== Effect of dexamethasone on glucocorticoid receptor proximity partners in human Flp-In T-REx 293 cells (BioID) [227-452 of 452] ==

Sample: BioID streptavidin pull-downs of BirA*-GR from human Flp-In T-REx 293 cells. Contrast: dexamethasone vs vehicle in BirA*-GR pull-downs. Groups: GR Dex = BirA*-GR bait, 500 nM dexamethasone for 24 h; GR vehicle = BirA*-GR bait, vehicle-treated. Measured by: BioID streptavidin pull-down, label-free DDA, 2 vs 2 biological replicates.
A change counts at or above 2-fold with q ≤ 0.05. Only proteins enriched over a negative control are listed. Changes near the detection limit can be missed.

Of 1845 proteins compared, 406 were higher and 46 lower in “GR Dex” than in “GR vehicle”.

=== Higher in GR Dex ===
U2SURP (U2 snRNP-associated SURP motif-containing protein): 14-fold, 2/2 agree; SCML2 (Sex comb on midleg-like protein 2): 12-fold, 2/2 agree; WDR36 (WD repeat-containing protein 36): 12-fold, 2/2 agree; CPSF1 (Cleavage and polyadenylation specificity factor subunit 1): 12-fold, 2/2 agree; YBX3 (Y-box-binding protein 3): 12-fold, 2/2 agree; DDX10 (Probable ATP-dependent RNA helicase DDX10): 12-fold, 2/2 agree; PRPF4 (U4/U6 small nuclear ribonucleoprotein Prp4): 12-fold, 2/2 agree; DDX46 (Probable ATP-dependent RNA helicase DDX46): 11-fold, 2/2 agree; SAP30BP (SAP30-binding protein): 11-fold, 2/2 agree; DARS2 (Aspartate--tRNA ligase, mitochondrial): 11-fold, 2/2 agree; CCNK (Cyclin-K): 11-fold, 2/2 agree; PAPOLA (Poly(A) polymerase alpha): 10-fold, 2/2 agree; PDS5A (Sister chromatid cohesion protein PDS5 homolog A): 10-fold, 2/2 agree.
GNL2 (Nucleolar GTP-binding protein 2): 10-fold, 2/2 agree; STEEP1 (STING ER exit protein): 9.9-fold, 2/2 agree; CDK2 (Cyclin-dependent kinase 2): 9.8-fold, 2/2 agree; SMARCA5 (SWI/SNF-related matrix-associated actin-dependent regulator of chromatin subfamily A member 5): 9.8-fold, 2/2 agree; PRPF40A (Pre-mRNA-processing factor 40 homolog A): 9.4-fold, 2/2 agree; LRWD1 (Leucine-rich repeat and WD repeat-containing protein 1): 9-fold, 2/2 agree; POLR2B (DNA-directed RNA polymerase II subunit RPB2): 8.4-fold, 2/2 agree; SET/SETSIP (Protein SET): 7.7-fold, 2/2 agree; PPP1CA (Serine/threonine-protein phosphatase PP1-alpha catalytic subunit): 7.7-fold, 2/2 agree; CDK9 (Cyclin-dependent kinase 9): 7.4-fold, 2/2 agree; ILF3 (Interleukin enhancer-binding factor 3): 7.3-fold, 2/2 agree; TPR (Nucleoprotein TPR): 7.2-fold, 2/2 agree; DDX50 (ATP-dependent RNA helicase DDX50): 7.1-fold, 2/2 agree.
THOC2 (THO complex subunit 2): 7.1-fold, 2/2 agree; SRSF1 (Serine/arginine-rich splicing factor 1): 6.2-fold, 2/2 agree; RPL10A (Large ribosomal subunit protein uL1): 6.2-fold, 2/2 agree; RPL27 (Large ribosomal subunit protein eL27): 6.1-fold, 2/2 agree; HNRNPR (Heterogeneous nuclear ribonucleoprotein R): 5.7-fold, 2/2 agree; BCL7C (B-cell CLL/lymphoma 7 protein family member C): 5.5-fold, 2/2 agree; SON (Protein SON): 5.4-fold, 2/2 agree; SF3B1 (Splicing factor 3B subunit 1): 5.4-fold, 2/2 agree; IRF2BP1 (Interferon regulatory factor 2-binding protein 1): 5.3-fold, 2/2 agree; LUC7L2 (Putative RNA-binding protein Luc7-like 2): 5.3-fold, 2/2 agree; NCL (Nucleolin): 5.3-fold, 2/2 agree; RBM11 (Splicing regulator RBM11): 5.2-fold, 2/2 agree; NOP2 (28S rRNA (cytosine(4447)-C(5))-methyltransferase): 4.9-fold, 2/2 agree.
DDX18 (ATP-dependent RNA helicase DDX18): 4.9-fold, 2/2 agree; HNRNPK (Heterogeneous nuclear ribonucleoprotein K): 4.6-fold, 2/2 agree; ORC2 (Origin recognition complex subunit 2): 4.6-fold, 2/2 agree; HTATSF1 (17S U2 SnRNP complex component HTATSF1): 4.6-fold, 2/2 agree; PRC1 (Protein regulator of cytokinesis 1): 4.5-fold, 2/2 agree; TP53 (Cellular tumor antigen p53): 4.5-fold, 2/2 agree; RPL35A (Large ribosomal subunit protein eL33): 4.2-fold, 2/2 agree; RPL30 (Large ribosomal subunit protein eL30): 3.9-fold, 2/2 agree; SF3B6 (Splicing factor 3B subunit 6): 3.7-fold, 2/2 agree; NONO (Non-POU domain-containing octamer-binding protein): 3.7-fold, 2/2 agree; H1-4 (Histone H1.4): 3.6-fold, 2/2 agree; RPL6 (Large ribosomal subunit protein eL6): 3.2-fold, 2/2 agree; RPL23A (Large ribosomal subunit protein uL23): 3.2-fold, 2/2 agree.
FAU (Ubiquitin-like FUBI-ribosomal protein eS30 fusion protein): 3.2-fold, 2/2 agree; SMC3 (Structural maintenance of chromosomes protein 3): 3.2-fold, 2/2 agree; SRRT (Serrate RNA effector molecule homolog): 3.1-fold, 2/2 agree; U2AF1 (Splicing factor U2AF 35 kDa subunit): 3-fold, 2/2 agree; KHSRP (Far upstream element-binding protein 2): 3-fold, 2/2 agree; DDX21 (Nucleolar RNA helicase 2): 2.9-fold, 2/2 agree; PRPF6 (Pre-mRNA-processing factor 6): 2.9-fold, 2/2 agree; DHX15 (ATP-dependent RNA helicase DHX15): 2.8-fold, 2/2 agree; TM9SF3 (Transmembrane 9 superfamily member 3): 2.8-fold, 2/2 agree; SF3B3 (Splicing factor 3B subunit 3): 2.7-fold, 2/2 agree; CDC73 (Parafibromin): 2.7-fold, 2/2 agree; XRCC6 (X-ray repair cross-complementing protein 6): 2.6-fold, 2/2 agree; DHX9 (ATP-dependent RNA helicase A): 2.6-fold, 2/2 agree.
NXF1 (Nuclear RNA export factor 1): 2.4-fold, 2/2 agree; SMC1A (Structural maintenance of chromosomes protein 1A): 2.4-fold, 2/2 agree; RBM26 (RNA-binding protein 26): 2.4-fold, 2/2 agree; NOP56 (Nucleolar protein 56): 2.3-fold, 2/2 agree; RPL35 (Large ribosomal subunit protein uL29): 2.3-fold, 2/2 agree; ACAT1 (Acetyl-CoA acetyltransferase, mitochondrial): 2.3-fold, 2/2 agree; DAXX (Death domain-associated protein 6): 2.1-fold, 2/2 agree; SALL2 (Sal-like protein 2): 2.1-fold, 2/2 agree; DBT (Lipoamide acyltransferase component of branched-chain alpha-keto acid dehydrogenase complex, mitochondrial): 2.1-fold, 2/2 agree; HNRNPU (Heterogeneous nuclear ribonucleoprotein U): 2-fold, 2/2 agree.

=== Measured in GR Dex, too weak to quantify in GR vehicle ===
CACTIN (Splicing factor Cactin): 2/2 replicates; EPC1 (Enhancer of polycomb homolog 1): 2/2 replicates; ZRANB2 (Zinc finger Ran-binding domain-containing protein 2): 2/2 replicates; TCF20 (Transcription factor 20): 2/2 replicates; MRPL58 (Large ribosomal subunit protein mL62): 2/2 replicates; PPP4R2 (Serine/threonine-protein phosphatase 4 regulatory subunit 2): 2/2 replicates; TCF7L2 (TCF7L2 isoform pFC8A_TCF7L2_H7_ex1-11-13-13b): 2/2 replicates; RNF113A (E3 ubiquitin-protein ligase RNF113A): 2/2 replicates; RFX1 (MHC class II regulatory factor RFX1): 2/2 replicates; SMARCA4 (SWI/SNF-related matrix-associated actin-dependent regulator of chromatin subfamily A member 4): 2/2 replicates.
TBL1X (F-box-like/WD repeat-containing protein TBL1X): 2/2 replicates; CCAR1 (Cell division cycle and apoptosis regulator protein 1): 2/2 replicates; SGF29 (SAGA-associated factor 29): 2/2 replicates; MRPL45 (Large ribosomal subunit protein mL45): 2/2 replicates; NFIA (Nuclear factor 1 A-type): 2/2 replicates; MED25 (Mediator of RNA polymerase II transcription subunit 25): 2/2 replicates; RSRC1 (Serine/Arginine-related protein 53): 2/2 replicates; MED26 (Mediator of RNA polymerase II transcription subunit 26): 2/2 replicates; EBNA1BP2 (Probable rRNA-processing protein EBP2): 2/2 replicates; BCL11A (BCL11 transcription factor A): 2/2 replicates.
KMT2B (Histone-lysine N-methyltransferase 2B): 2/2 replicates; ATRX (Transcriptional regulator ATRX): 2/2 replicates; MED6 (Mediator of RNA polymerase II transcription subunit 6): 2/2 replicates; MRPL18 (Large ribosomal subunit protein uL18m): 2/2 replicates; MED19 (Mediator of RNA polymerase II transcription subunit 19): 2/2 replicates; DHX8 (ATP-dependent RNA helicase DHX8): 2/2 replicates; CDK12 (Cyclin-dependent kinase 12): 2/2 replicates; RAI1 (Retinoic acid-induced protein 1): 2/2 replicates; SMARCA1 (SWI/SNF-related matrix-associated actin-dependent regulator of chromatin subfamily A member 1): 2/2 replicates; SRSF9 (Serine/arginine-rich splicing factor 9): 2/2 replicates.
BICRA (BRD4-interacting chromatin-remodeling complex-associated protein): 2/2 replicates; SRRM2 (Serine/arginine repetitive matrix protein 2): 2/2 replicates; TAF5L (TAF5-like RNA polymerase II p300/CBP-associated factor-associated factor 65 kDa subunit 5L): 2/2 replicates; SLU7 (Pre-mRNA-splicing factor SLU7): 2/2 replicates; TAF6 (Transcription initiation factor TFIID subunit 6): 2/2 replicates; NOP53 (Ribosome biogenesis protein NOP53): 2/2 replicates; KIAA1143 (Uncharacterized protein KIAA1143): 2/2 replicates; NUCKS1 (Nuclear ubiquitous casein and cyclin-dependent kinase substrate 1): 2/2 replicates; TET2 (Methylcytosine dioxygenase TET2): 2/2 replicates; SAFB2 (Scaffold attachment factor B2): 2/2 replicates.
RB1 (Retinoblastoma-associated protein): 2/2 replicates; MECOM (Histone-lysine N-methyltransferase MECOM): 2/2 replicates; HDGF (Hepatoma-derived growth factor): 2/2 replicates; WBP11 (WW domain-binding protein 11): 2/2 replicates; ZNF516 (Zinc finger protein 516): 2/2 replicates; SETX (Probable helicase senataxin): 2/2 replicates; MYSM1 (Deubiquitinase MYSM1): 2/2 replicates; RBPJ/RBPJL (Recombining binding protein suppressor of hairless): 2/2 replicates; BBX (HMG box transcription factor BBX): 2/2 replicates; YAP1 (Transcriptional coactivator YAP1): 2/2 replicates.
TAF12 (Transcription initiation factor TFIID subunit 12): 2/2 replicates; RFX5 (DNA-binding protein RFX5): 2/2 replicates; PPIH (Peptidyl-prolyl cis-trans isomerase H): 2/2 replicates; MRPL17 (Large ribosomal subunit protein bL17m): 2/2 replicates; KLF5 (Krueppel-like factor 5): 2/2 replicates; NOL4 (Nucleolar protein 4): 2/2 replicates; ACTR6 (Actin-related protein 6): 2/2 replicates; ZNF512B (Zinc finger protein 512B): 2/2 replicates; RNF169 (E3 ubiquitin-protein ligase RNF169): 2/2 replicates; ZNF131 (Zinc finger protein 131): 2/2 replicates.
MBD6 (Methyl-CpG-binding domain protein 6): 2/2 replicates; C1orf52 (UPF0690 protein C1orf52): 2/2 replicates; PPIL4 (Peptidyl-prolyl cis-trans isomerase-like 4): 2/2 replicates; EPC2 (Enhancer of polycomb homolog 2): 2/2 replicates; UIMC1 (BRCA1-A complex subunit RAP80): 2/2 replicates; EP300 (Histone acetyltransferase p300): 2/2 replicates; SDAD1 (Protein SDA1 homolog): 2/2 replicates; ESS2 (Splicing factor ESS-2 homolog): 2/2 replicates; UBN1 (Ubinuclein-1): 2/2 replicates; RNASEH2B (Ribonuclease H2 subunit B): 2/2 replicates.
TRERF1 (Transcriptional-regulating factor 1): 2/2 replicates; ZSCAN21 (Zinc finger and SCAN domain-containing protein 21): 2/2 replicates; AKAP17A (A-kinase anchor protein 17A): 2/2 replicates; PHF10 (PHD finger protein 10): 2/2 replicates; YY2 (Transcription factor YY2): 2/2 replicates; SMNDC1 (Survival of motor neuron-related-splicing factor 30): 2/2 replicates; PITX1 (Pituitary homeobox 1): 2/2 replicates; CMAS (N-acylneuraminate cytidylyltransferase): 2/2 replicates; HAT1 (Histone acetyltransferase type B catalytic subunit): 2/2 replicates; PSIP1 (PC4 and SFRS1-interacting protein): 2/2 replicates.
CENPC (Centromere protein C): 2/2 replicates; ZNF746 (Zinc finger protein 746): 2/2 replicates; HOXA10 (Homeobox protein Hox-A10): 2/2 replicates; HOMEZ (Homeobox and leucine zipper protein Homez): 2/2 replicates; MED12 (Mediator of RNA polymerase II transcription subunit 12): 2/2 replicates; NCOA1 (Nuclear receptor coactivator 1): 2/2 replicates; C9orf78 (Splicing factor C9orf78): 2/2 replicates; CBX2 (Chromobox protein homolog 2): 2/2 replicates; KPNA1 (Importin subunit alpha-5): 2/2 replicates; MED28 (Mediator of RNA polymerase II transcription subunit 28): 2/2 replicates.
KDM1B (Lysine-specific histone demethylase 2): 2/2 replicates; NCBP1 (Nuclear cap-binding protein subunit 1): 2/2 replicates; RAD54L2 (Helicase ARIP4): 2/2 replicates; ARID4B (AT-rich interactive domain-containing protein 4B): 2/2 replicates; SIX4 (Homeobox protein SIX4): 2/2 replicates; RNASEH2A (Ribonuclease H2 subunit A): 2/2 replicates; METTL3 (N(6)-adenosine-methyltransferase catalytic subunit METTL3): 2/2 replicates; HMGXB4 (HMG domain-containing protein 4): 2/2 replicates; BRD7 (Bromodomain-containing protein 7): 2/2 replicates; MED22 (Mediator of RNA polymerase II transcription subunit 22): 2/2 replicates.
MNX1 (Motor neuron and pancreas homeobox protein 1): 2/2 replicates; BCL9L (B-cell CLL/lymphoma 9-like protein): 2/2 replicates; TLK2 (Serine/threonine-protein kinase tousled-like 2): 2/2 replicates; MBIP (MAP3K12-binding inhibitory protein 1): 2/2 replicates; RREB1 (Ras-responsive element-binding protein 1): 2/2 replicates; PPIL2 (RING-type E3 ubiquitin-protein ligase PPIL2): 2/2 replicates; RBM5 (RNA-binding protein 5): 2/2 replicates; SUPT16H (FACT complex subunit SPT16): 2/2 replicates; CABIN1 (Calcineurin-binding protein cabin-1): 2/2 replicates; MRPL50 (Large ribosomal subunit protein mL50): 2/2 replicates.
INCENP (Inner centromere protein): 2/2 replicates; PIAS1 (E3 SUMO-protein ligase PIAS1): 2/2 replicates; CHD6 (Chromodomain-helicase-DNA-binding protein 6): 2/2 replicates; RECQL5 (ATP-dependent DNA helicase Q5): 2/2 replicates; KNOP1 (Lysine-rich nucleolar protein 1): 2/2 replicates; INTS13 (Integrator complex subunit 13): 2/2 replicates; NFIC (Nuclear factor 1 C-type): 2/2 replicates; KRR1 (KRR1 small subunit processome component homolog): 2/2 replicates; PTCD3 (Small ribosomal subunit protein mS39): 2/2 replicates; NELFA (Negative elongation factor A): 2/2 replicates.
SKI (Ski oncogene): 2/2 replicates; RAVER1 (Ribonucleoprotein PTB-binding 1): 2/2 replicates; ZC3H4 (Zinc finger CCCH domain-containing protein 4): 2/2 replicates; RBM20 (RNA-binding protein 20): 2/2 replicates; GPATCH11 (G patch domain-containing protein 11): 2/2 replicates; CLP1 (Polyribonucleotide 5'-hydroxyl-kinase Clp1): 2/2 replicates; UBTF (Nucleolar transcription factor 1): 2/2 replicates; NR2C2 (Nuclear receptor subfamily 2 group C member 2): 2/2 replicates; QRICH1 (Transcriptional regulator QRICH1): 2/2 replicates; NOSIP (Nitric oxide synthase-interacting protein): 2/2 replicates.
CDK13 (Cyclin-dependent kinase 13): 2/2 replicates; L3MBTL3 (Lethal(3)malignant brain tumor-like protein 3): 2/2 replicates; MRPS31 (Small ribosomal subunit protein mS31): 2/2 replicates; PPWD1 (Peptidylprolyl isomerase domain and WD repeat-containing protein 1): 2/2 replicates; NVL (Nuclear valosin-containing protein-like): 2/2 replicates; SRPK2 (SRSF protein kinase 2): 2/2 replicates; ARNT (Aryl hydrocarbon receptor nuclear translocator): 2/2 replicates; HIVEP1 (Zinc finger protein 40): 2/2 replicates; PHF14 (PHD finger protein 14): 2/2 replicates; RNF20 (E3 ubiquitin-protein ligase BRE1A): 2/2 replicates.
DNAJC8 (DnaJ homolog subfamily C member 8): 2/2 replicates; CCDC97 (Coiled-coil domain-containing protein 97): 2/2 replicates; ZC3H14 (Zinc finger CCCH domain-containing protein 14): 2/2 replicates; ARK2N (Protein ARK2N): 2/2 replicates; JMJD6 (Bifunctional arginine demethylase and lysyl-hydroxylase JMJD6): 2/2 replicates; AATF (Protein AATF): 2/2 replicates; CCNA2 (Cyclin-A2): 2/2 replicates; SRRM1 (Serine/arginine repetitive matrix protein 1): 2/2 replicates; XPC (DNA repair protein complementing XP-C cells): 2/2 replicates; ASXL3 (Putative Polycomb group protein ASXL3): 2/2 replicates.
MRPL1 (Large ribosomal subunit protein uL1m): 2/2 replicates.